Oryza sativa Uncharacterized protein (OsJ_00315) [A2ZP36]

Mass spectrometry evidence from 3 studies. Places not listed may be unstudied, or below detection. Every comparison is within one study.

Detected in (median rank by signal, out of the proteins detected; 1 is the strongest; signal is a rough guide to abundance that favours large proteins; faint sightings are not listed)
- leaf  rank 1800 of 7700 (2 studies, 1400 to 2100)
- cultured cells  rank 1000 of 1900 (1 study)
- seed  rank 2100 of 6000 (1 study)

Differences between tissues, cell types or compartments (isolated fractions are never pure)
- seed vs leaf [Oryza sativa]: 1.5x lower (n=3)